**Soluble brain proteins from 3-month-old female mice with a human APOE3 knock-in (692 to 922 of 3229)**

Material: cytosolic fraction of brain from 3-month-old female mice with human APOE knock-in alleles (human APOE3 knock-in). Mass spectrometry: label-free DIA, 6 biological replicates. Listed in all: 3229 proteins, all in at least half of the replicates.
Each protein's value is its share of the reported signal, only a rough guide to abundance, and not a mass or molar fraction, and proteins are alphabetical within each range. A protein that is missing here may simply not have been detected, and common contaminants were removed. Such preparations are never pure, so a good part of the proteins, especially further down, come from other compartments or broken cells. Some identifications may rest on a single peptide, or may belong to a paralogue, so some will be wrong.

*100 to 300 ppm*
Abhd14b – Putative protein-lysine deacylase ABHD14B [Q8VCR7]  annotated in: cytoplasm and nucleus
Abi2 – Abl interactor 2 [P62484]  annotated in: cell projection and lamellipodium
Acot2 – Acyl-coenzyme A thioesterase 2, mitochondrial [Q9QYR9]  annotated in: mitochondrion
Acsbg1 – Long-chain-fatty-acid--CoA ligase ACSBG1 [Q99PU5]  annotated in: cytoplasm and cytoplasmic vesicle
Acyp2 – Acylphosphatase-2 [P56375]
Adk – Adenosine kinase [P55264]  annotated in: nucleus and cytoplasm
Alad – Delta-aminolevulinic acid dehydratase [P10518]  annotated in: cytoplasm and cytosol
Aldh9a1 – 4-trimethylaminobutyraldehyde dehydrogenase [Q9JLJ2]  annotated in: cytoplasm and cytosol
Ampd2 – AMP deaminase 2 [Q9DBT5]
Ap1m1 – AP-1 complex subunit mu-1 [P35585]  annotated in: Golgi and cytoplasmic vesicle
Ap3d1 – AP-3 complex subunit delta-1 [O54774]  annotated in: cytoplasm and Golgi
Apoa1 – Apolipoprotein A-I [Q00623]  annotated in: secreted
Aspa – Aspartoacylase [Q8R3P0]  annotated in: cytoplasm and nucleus
Atcay – Caytaxin [Q8BHE3]  annotated in: cell projection and axon
Atl1 – Atlastin-1 [Q8BH66]  annotated in: endoplasmic reticulum and Golgi
Atox1 – Copper transport protein ATOX1 [O08997]
Atp12a – Potassium-transporting ATPase alpha chain 2 [Q9Z1W8]  annotated in: apical cell membrane
Atp2b2 – Plasma membrane calcium-transporting ATPase 2 [Q9R0K7]  annotated in: cell membrane and apical cell membrane
Bag6 – Large proline-rich protein BAG6 [Q9Z1R2]  annotated in: cytoplasm and cytosol
Basp1 – Brain acid soluble protein 1 [Q91XV3]  annotated in: cell membrane and cell projection
Bles03 – UPF0696 protein C11orf68 homolog [Q8VD62]
Bphl – Serine hydrolase BPHL [Q8R164]  annotated in: mitochondrion
Bpnt1 – 3'(2'),5'-bisphosphate nucleotidase 1 [Q9Z0S1]
Cacybp – Calcyclin-binding protein [Q9CXW3]  annotated in: nucleus and cytoplasm
Camk4 – Calcium/calmodulin-dependent protein kinase type IV [P08414]  annotated in: cytoplasm and nucleus
Capns1 – Calpain small subunit 1 [O88456]  annotated in: cytoplasm and cell membrane
Cbr3 – Carbonyl reductase [NADPH] 3 [Q8K354]  annotated in: cytoplasm
Cd47 – Leukocyte surface antigen CD47 [Q61735]  annotated in: cell membrane
Cdc37 – Hsp90 co-chaperone Cdc37 [Q61081]  annotated in: cytoplasm
Cdkn1b – Cyclin-dependent kinase inhibitor 1B [P46414]  annotated in: nucleus and cytoplasm
Cops5 – COP9 signalosome complex subunit 5 [O35864]  annotated in: cytoplasm and cytosol
Cops8 – COP9 signalosome complex subunit 8 [Q8VBV7]  annotated in: cytoplasm and nucleus
Coro1c – Coronin-1C [Q9WUM4]  annotated in: cell membrane and cell projection
Cpe – Carboxypeptidase E [Q00493]  annotated in: cytoplasmic vesicle and secretory vesicle
Crbn – Protein cereblon [Q8C7D2]  annotated in: cytoplasm and nucleus
Cryab – Alpha-crystallin B chain [P23927]  annotated in: cytoplasm and cytosol
Csnk2a1 – Casein kinase II subunit alpha [Q60737]  annotated in: nucleus
Cstb – Cystatin-B [Q62426]  annotated in: cytoplasm
Ctsb – Cathepsin B [P10605]  annotated in: lysosome and melanosome
Cul5 – Cullin-5 [Q9D5V5]  annotated in: nucleus
Cyb5b – Cytochrome b5 type B [Q9CQX2]  annotated in: mitochondrion
Cyth2 – Cytohesin-2 [P63034]  annotated in: cell membrane and cytoplasm
Ddb1 – DNA damage-binding protein 1 [Q3U1J4]  annotated in: cytoplasm and nucleus
Ddx5 – Probable ATP-dependent RNA helicase DDX5 [Q61656]  annotated in: nucleus and nucleolus
Dgkb – Diacylglycerol kinase beta [Q6NS52]  annotated in: postsynaptic cell membrane and cell membrane
Dlg1 – Disks large homolog 1 [Q811D0]  annotated in: cell membrane and basolateral cell membrane
Dlg2 – Disks large homolog 2 [Q91XM9]  annotated in: cell membrane and postsynaptic density
Dnpep – Aspartyl aminopeptidase [Q9Z2W0]  annotated in: cytoplasm
Dpp6 – A-type potassium channel modulatory protein DPP6 [Q9Z218]  annotated in: cell membrane
Dync1li2 – Cytoplasmic dynein 1 light intermediate chain 2 [Q6PDL0]  annotated in: cytoplasm and cytoskeleton
Echdc1 – Ethylmalonyl-CoA decarboxylase [Q9D9V3]  annotated in: cytoplasm and cytosol
Echs1 – Enoyl-CoA hydratase, mitochondrial [Q8BH95]  annotated in: mitochondrion
Eci1 – Enoyl-CoA delta isomerase 1, mitochondrial [P42125]  annotated in: mitochondrion
Eif3b – Eukaryotic translation initiation factor 3 subunit B [Q8JZQ9]  annotated in: cytoplasm and stress granule
Eif5 – Eukaryotic translation initiation factor 5 [P59325]  annotated in: cytoplasm
Eml1 – Echinoderm microtubule-associated protein-like 1 [Q05BC3]  annotated in: cytoplasm and perinuclear region
Endod1 – Endonuclease domain-containing 1 protein [Q8C522]  annotated in: secreted
Fah – Fumarylacetoacetase [P35505]
Fahd2a – Oxaloacetate tautomerase Fahd2a, mitochondrial [Q3TC72]  annotated in: mitochondrion
Fbxo2 – F-box only protein 2 [Q80UW2]  annotated in: cytoplasm and microsome membrane
Fus – RNA-binding protein FUS [P56959]  annotated in: nucleus
Gad1 – Glutamate decarboxylase 1 [P48318]
Gad2 – Glutamate decarboxylase 2 [P48320]  annotated in: cytoplasm and cytosol
Gclc – Glutamate--cysteine ligase catalytic subunit [P97494]
Gh1 – Somatotropin [P06880]  annotated in: secreted
Gmfb – Glia maturation factor beta [Q9CQI3]
Gmpr – GMP reductase 1 [Q9DCZ1]
Gnai2 – Guanine nucleotide-binding protein G(i) subunit alpha-2 [P08752]  annotated in: cytoplasm and cytoskeleton
Gnl1 – Guanine nucleotide-binding protein-like 1 [P36916]
Gnpda1 – Glucosamine-6-phosphate deaminase 1 [O88958]  annotated in: cytoplasm
Gphn – Gephyrin [Q8BUV3]  annotated in: postsynaptic cell membrane and cell membrane
Gpm6b – Neuronal membrane glycoprotein M6-b [P35803]  annotated in: membrane and cell membrane
Grb2 – Growth factor receptor-bound protein 2 [Q60631]  annotated in: nucleus and cytoplasm
Grk2 – Beta-adrenergic receptor kinase 1 [Q99MK8]  annotated in: cytoplasm and cell membrane
Gsk3a – Glycogen synthase kinase-3 alpha [Q2NL51]
Hars1 – Histidine--tRNA ligase, cytoplasmic [Q61035]  annotated in: cytoplasm
Hdgf – Hepatoma-derived growth factor [P51859]  annotated in: nucleus and cytoplasm
Hibadh – 3-hydroxyisobutyrate dehydrogenase, mitochondrial [Q99L13]  annotated in: mitochondrion
Hnrnpa1 – Heterogeneous nuclear ribonucleoprotein A1 [P49312]  annotated in: nucleus and cytoplasm
Hnrnpab – Heterogeneous nuclear ribonucleoprotein A/B [Q99020]  annotated in: nucleus and cytoplasm
Hnrnpf – Heterogeneous nuclear ribonucleoprotein F [Q9Z2X1]  annotated in: nucleus and nucleoplasm
Hnrnph2 – Heterogeneous nuclear ribonucleoprotein H2 [P70333]  annotated in: nucleus and nucleoplasm
Hpcal1 – Hippocalcin-like protein 1 [P62748]  annotated in: membrane
Hspa1a – Heat shock 70 kDa protein 1A [Q61696]  annotated in: cytoplasm and nucleus
Inpp1 – Inositol polyphosphate 1-phosphatase [P49442]
Ipo5 – Importin-5 [Q8BKC5]  annotated in: cytoplasm and nucleus
Isoc1 – Isochorismatase domain-containing protein 1 [Q91V64]
Kbtbd11 – Kelch repeat and BTB domain-containing protein 11 [Q8BNW9]
Kctd12 – BTB/POZ domain-containing protein KCTD12 [Q6WVG3]  annotated in: presynaptic cell membrane and postsynaptic cell membrane
Kiaa0513 – Uncharacterized protein KIAA0513 [Q8R0A7]
Kif1a – Kinesin-like protein KIF1A [P33173]  annotated in: cytoplasm and cytoskeleton
Kif21a – Kinesin-like protein KIF21A [Q9QXL2]  annotated in: cytoplasm and cytoskeleton
Kpna3 – Importin subunit alpha-4 [O35344]  annotated in: cytoplasm and nucleus
Kyat3 – Kynurenine--oxoglutarate transaminase 3 [Q71RI9]
Lancl1 – Glutathione S-transferase LANCL1 [O89112]  annotated in: cytoplasm and cell membrane
Lancl2 – LanC-like protein 2 [Q9JJK2]  annotated in: nucleus and cytoplasm
Lin7a – Protein lin-7 homolog A [Q8JZS0]  annotated in: cell membrane and basolateral cell membrane
Lypla1 – Acyl-protein thioesterase 1 [P97823]  annotated in: cytoplasm and cell membrane
Map2k4 – Dual specificity mitogen-activated protein kinase kinase 4 [P47809]  annotated in: cytoplasm and nucleus
Map4 – Microtubule-associated protein 4 [P27546]  annotated in: cytoplasm and cytoskeleton
Mapre2 – Microtubule-associated protein RP/EB family member 2 [Q8R001]  annotated in: cytoplasm and cytoskeleton
Mat2b – Methionine adenosyltransferase 2 subunit beta [Q99LB6]
Mcts1 – Malignant T-cell-amplified sequence 1 [Q9DB27]  annotated in: cytoplasm
Meioc – Meiosis-specific coiled-coil domain-containing protein MEIOC [A2AG06]  annotated in: cytoplasm and nucleus
Mif – Macrophage migration inhibitory factor [P34884]  annotated in: secreted and cytoplasm
Mink1 – Misshapen-like kinase 1 [Q9JM52]  annotated in: cytoplasm and postsynaptic density
Mpi – Mannose-6-phosphate isomerase [Q924M7]  annotated in: cytoplasm
Mpp1 – 55 kDa erythrocyte membrane protein [P70290]  annotated in: cell membrane and cell projection
Msn – Moesin [P26041]  annotated in: cell membrane and cytoplasm
Myl12b – Myosin regulatory light chain 12B [Q3THE2]
Myl6 – Myosin light polypeptide 6 [Q60605]
Naca – Nascent polypeptide-associated complex subunit alpha, muscle-specific form [P70670]  annotated in: cytoplasm and nucleus
Nae1 – NEDD8-activating enzyme E1 regulatory subunit [Q8VBW6]  annotated in: cell membrane
Nap1l4 – Nucleosome assembly protein 1-like 4 [Q78ZA7]  annotated in: nucleus and cytoplasm
Napa – Alpha-soluble NSF attachment protein [Q9DB05]  annotated in: cell membrane
Ncald – Neurocalcin-delta [Q91X97]
Nckap1 – Nck-associated protein 1 [P28660]  annotated in: cell membrane and cell projection
Ndrg3 – Protein NDRG3 [Q9QYF9]
Nefh – Neurofilament heavy polypeptide [P19246]  annotated in: cytoplasm and cytoskeleton
Nif3l1 – NIF3-like protein 1 [Q9EQ80]  annotated in: cytoplasm and nucleus
Nipsnap2 – Protein NipSnap homolog 2 [O55126]  annotated in: mitochondrion and cytoplasm
Npm1 – Nucleophosmin [Q61937]  annotated in: nucleus and nucleolus
Nrcam – Neuronal cell adhesion molecule [Q810U4]  annotated in: cell membrane and cell projection
Nrxn3 – Neurexin-3 [Q6P9K9]  annotated in: presynaptic cell membrane
Ntm – Neurotrimin [Q99PJ0]  annotated in: cell membrane
Nudc – Nuclear migration protein nudC [O35685]  annotated in: cytoplasm and cytoskeleton
Nutf2 – Nuclear transport factor 2 [P61971]  annotated in: cytoplasm and cytosol
Ogt – UDP-N-acetylglucosamine--peptide N-acetylglucosaminyltransferase 110 kDa subunit [Q8CGY8]  annotated in: cytoplasm and nucleus
Pacs1 – Phosphofurin acidic cluster sorting protein 1 [Q8K212]  annotated in: Golgi
Paics – Bifunctional phosphoribosylaminoimidazole carboxylase/phosphoribosylaminoimidazole succinocarboxamide synthetase [Q9DCL9]
Paip1 – Polyadenylate-binding protein-interacting protein 1 [Q8VE62]  annotated in: cytoplasm
Pals2 – Protein PALS2 [Q9JLB0]  annotated in: membrane
Pcyt2 – Ethanolamine-phosphate cytidylyltransferase [Q922E4]
Pfas – Phosphoribosylformylglycinamidine synthase [Q5SUR0]  annotated in: cytoplasm
Phpt1 – 14 kDa phosphohistidine phosphatase [Q9DAK9]  annotated in: cytoplasm
Pin1 – Peptidyl-prolyl cis-trans isomerase NIMA-interacting 1 [Q9QUR7]  annotated in: nucleus and cytoplasm
Plcb1 – 1-phosphatidylinositol 4,5-bisphosphate phosphodiesterase beta-1 [Q9Z1B3]  annotated in: nucleus and cytoplasm
Plcxd3 – PI-PLC X domain-containing protein 3 [Q8BLJ3]  annotated in: cytoplasm
Pld3 – 5'-3' exonuclease PLD3 [O35405]  annotated in: endoplasmic reticulum and lysosome
Plpbp – Pyridoxal phosphate homeostasis protein [Q9Z2Y8]
Ppa2 – Inorganic pyrophosphatase 2, mitochondrial [Q91VM9]  annotated in: mitochondrion
Ppm1a – Protein phosphatase 1A [P49443]  annotated in: nucleus and cytoplasm
Ppp2r1b – Serine/threonine-protein phosphatase 2A 65 kDa regulatory subunit A beta isoform [Q7TNP2]
Ppp2r5c – Serine/threonine-protein phosphatase 2A 56 kDa regulatory subunit gamma isoform [Q60996]  annotated in: nucleus and chromosome
Ppp2r5e – Serine/threonine-protein phosphatase 2A 56 kDa regulatory subunit epsilon isoform [Q61151]  annotated in: cytoplasm
Prepl – Prolyl endopeptidase-like [Q8C167]  annotated in: cytoplasm and cytosol
Prkaca – cAMP-dependent protein kinase catalytic subunit alpha [P05132]  annotated in: cytoplasm and cell membrane
Prkcg – Protein kinase C gamma type [P63318]  annotated in: cytoplasm and perinuclear region
Prkcsh – Glucosidase 2 subunit beta [O08795]  annotated in: endoplasmic reticulum
Prmt1 – Protein arginine N-methyltransferase 1 [Q9JIF0]  annotated in: nucleus and nucleoplasm
Prune1 – Exopolyphosphatase PRUNE1 [Q8BIW1]  annotated in: cytoplasm and nucleus
Psd3 – PH and SEC7 domain-containing protein 3 [Q2PFD7]  annotated in: cell membrane and cell projection
Psmb3 – Proteasome subunit beta type-3 [Q9R1P1]  annotated in: cytoplasm and nucleus
Psmc3 – 26S proteasome regulatory subunit 6A [O88685]  annotated in: cytoplasm and nucleus
Psmd1 – 26S proteasome non-ATPase regulatory subunit 1 [Q3TXS7]
Psmd11 – 26S proteasome non-ATPase regulatory subunit 11 [Q8BG32]
Psmd12 – 26S proteasome non-ATPase regulatory subunit 12 [Q9D8W5]
Psmd5 – 26S proteasome non-ATPase regulatory subunit 5 [Q8BJY1]
Psmd7 – 26S proteasome non-ATPase regulatory subunit 7 [P26516]
Psmd9 – 26S proteasome non-ATPase regulatory subunit 9 [Q9CR00]
Ptgr2 – Prostaglandin reductase 2 [Q8VDQ1]  annotated in: cytoplasm
Ptpn11 – Tyrosine-protein phosphatase non-receptor type 11 [P35235]  annotated in: cytoplasm
Rab27b – Ras-related protein Rab-27B [Q99P58]  annotated in: membrane and late endosome
Rab3c – Ras-related protein Rab-3C [P62823]  annotated in: cell membrane
Rabggta – Geranylgeranyl transferase type-2 subunit alpha [Q9JHK4]
Rabl3 – Rab-like protein 3 [Q9D4V7]
Rad23b – UV excision repair protein RAD23 homolog B [P54728]  annotated in: nucleus and cytoplasm
Rap1b – Ras-related protein Rap-1b [Q99JI6]  annotated in: cell membrane and cytoplasm
Rap1gap – Rap1 GTPase-activating protein 1 [A2ALS5]  annotated in: Golgi
Rap1gap2 – Rap1 GTPase-activating protein 2 [Q5SVL6]  annotated in: cytoplasm
Rars1 – Arginine--tRNA ligase, cytoplasmic [Q9D0I9]  annotated in: cytoplasm and cytosol
Rbp1 – Retinol-binding protein 1 [Q00915]  annotated in: cytoplasm and lipid droplet
Rgs6 – Regulator of G-protein signaling 6 [Q9Z2H2]  annotated in: cytoplasm and cytosol
Rhoa – Transforming protein RhoA [Q9QUI0]  annotated in: cell membrane and cytoplasm
Rnh1 – Ribonuclease inhibitor [Q91VI7]  annotated in: cytoplasm and nucleus
Rnpep – Aminopeptidase B [Q8VCT3]  annotated in: secreted
Rock2 – Rho-associated protein kinase 2 [P70336]  annotated in: cytoplasm and cell membrane
Rogdi – Protein rogdi homolog [Q3TDK6]  annotated in: nucleus and presynapse
Rpl10 – Large ribosomal subunit protein uL16 [Q6ZWV3]  annotated in: cytoplasm
Rpl15 – Large ribosomal subunit protein eL15 [Q9CZM2]  annotated in: cytoplasm
Rpl18a – Large ribosomal subunit protein eL20 [P62717]  annotated in: cytoplasm
Rpl21 – Large ribosomal subunit protein eL21 [O09167]  annotated in: cytoplasm and cytosol
Rpl23 – Large ribosomal subunit protein uL14 [P62830]  annotated in: cytoplasm
Rpl23a – Large ribosomal subunit protein uL23 [P62751]  annotated in: cytoplasm and nucleus
Rpl24 – Large ribosomal subunit protein eL24 [Q8BP67]  annotated in: cytoplasm
Rpl36 – Large ribosomal subunit protein eL36 [P47964]  annotated in: cytoplasm and cytosol
Rpl9 – Large ribosomal subunit protein uL6 [P51410]  annotated in: cytoplasm
Rps12 – Small ribosomal subunit protein eS12 [P63323]  annotated in: nucleus and nucleolus
Rps19 – Small ribosomal subunit protein eS19 [Q9CZX8]  annotated in: cytoplasm and nucleus
Rps20 – Small ribosomal subunit protein uS10 [P60867]  annotated in: cytoplasm
Rps3a – Small ribosomal subunit protein eS1 [P97351]  annotated in: cytoplasm and nucleus
Rtcb – RNA-splicing ligase RtcB homolog [Q99LF4]  annotated in: nucleus and cytoplasm
S100a1 – Protein S100-A1 [P56565]  annotated in: cytoplasm and sarcoplasmic reticulum
Sec14l2 – SEC14-like protein 2 [Q99J08]  annotated in: cytoplasm and nucleus
Selenoo – Protein adenylyltransferase SelO, mitochondrial [Q9DBC0]  annotated in: mitochondrion
Septin2 – Septin-2 [P42208]  annotated in: cytoplasm and cytoskeleton
Septin4 – Septin-4 [P28661]  annotated in: cytoplasm and cell projection
Serpinb6 – Serpin B6 [Q60854]  annotated in: cytoplasm
Sh3bgrl2 – SH3 domain-binding glutamic acid-rich-like protein 2 [Q8BG73]  annotated in: nucleus
Sh3bgrl3 – SH3 domain-binding glutamic acid-rich-like protein 3 [Q91VW3]  annotated in: cytoplasm and cytosol
Sirt2 – NAD-dependent protein deacetylase sirtuin-2 [Q8VDQ8]  annotated in: nucleus and cytoplasm
Slc12a5 – Solute carrier family 12 member 5 [Q91V14]  annotated in: cell membrane and cell projection
Slc25a3 – Solute carrier family 25 member 3 [Q8VEM8]  annotated in: mitochondrion
Slc25a5 – ADP/ATP translocase 2 [P51881]  annotated in: mitochondrion and membrane
Slc3a2 – Amino acid transporter heavy chain SLC3A2 [P10852]  annotated in: apical cell membrane and cell membrane
Slc6a1 – Sodium- and chloride-dependent GABA transporter 1 [P31648]  annotated in: cell membrane and presynapse
Snx1 – Sorting nexin-1 [Q9WV80]  annotated in: endosome membrane and Golgi
Snx2 – Sorting nexin-2 [Q9CWK8]  annotated in: early endosome membrane and cell projection
Srsf3 – Serine/arginine-rich splicing factor 3 [P84104]  annotated in: nucleus and cytoplasm
Sv2b – Synaptic vesicle glycoprotein 2B [Q8BG39]  annotated in: cytoplasmic vesicle and secretory vesicle
Syncrip – Heterogeneous nuclear ribonucleoprotein Q [Q7TMK9]  annotated in: nucleus and nucleoplasm
Syt2 – Synaptotagmin-2 [P46097]  annotated in: cytoplasmic vesicle and secretory vesicle
Tars1 – Threonine--tRNA ligase 1, cytoplasmic [Q9D0R2]  annotated in: cytoplasm
Tf – Serotransferrin [Q921I1]  annotated in: secreted
Them4 – Acyl-coenzyme A thioesterase THEM4 [Q3UUI3]  annotated in: cell membrane and cell projection
Tpd52 – Tumor protein D52 [Q62393]
Tppp3 – Tubulin polymerization-promoting protein family member 3 [Q9CRB6]  annotated in: cytoplasm and cytoskeleton
Trim2 – Tripartite motif-containing protein 2 [Q9ESN6]  annotated in: cytoplasm
Trim28 – Transcription intermediary factor 1-beta [Q62318]  annotated in: nucleus
Twf1 – Twinfilin-1 [Q91YR1]  annotated in: cytoplasm and cytoskeleton
Uba1y – Ubiquitin-like modifier-activating enzyme 1 Y [P31254]
Ubfd1 – Ubiquitin domain-containing protein UBFD1 [Q78JW9]
Upf1 – Regulator of nonsense transcripts 1 [Q9EPU0]  annotated in: cytoplasm and p-body
Uqcrc2 – Cytochrome b-c1 complex subunit 2, mitochondrial [Q9DB77]  annotated in: mitochondrion
Usp7 – Ubiquitin carboxyl-terminal hydrolase 7 [Q6A4J8]  annotated in: nucleus and cytoplasm
Vcan – Versican core protein [Q62059]  annotated in: secreted and extracellular space
Vdac1 – Non-selective voltage-gated ion channel VDAC1 [Q60932]  annotated in: mitochondrion and cell membrane
Wbp2 – WW domain-binding protein 2 [P97765]  annotated in: cytoplasm and nucleus
Wdr37 – WD repeat-containing protein 37 [Q8CBE3]  annotated in: cytoplasm and nucleus
Xpnpep1 – Xaa-Pro aminopeptidase 1 [Q6P1B1]  annotated in: cytoplasm and cytosol
Yars1 – Tyrosine--tRNA ligase, cytoplasmic [Q91WQ3]  annotated in: cytoplasm and nucleus